## FA 34:1

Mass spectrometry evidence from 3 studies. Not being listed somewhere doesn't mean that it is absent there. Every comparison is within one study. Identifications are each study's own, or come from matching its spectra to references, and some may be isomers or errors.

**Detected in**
• ear skin (Mus musculus) [2 studies]
• shoot (Arabidopsis thaliana) [1 study]
• fruit (Fragaria x ananassa) [1 study]
• leaf (Lactuca sativa) [1 study]
• adrenal gland (Mus musculus) [1 study]
• brown adipose tissue (Mus musculus) [1 study]
• small intestine (Mus musculus) [1 study]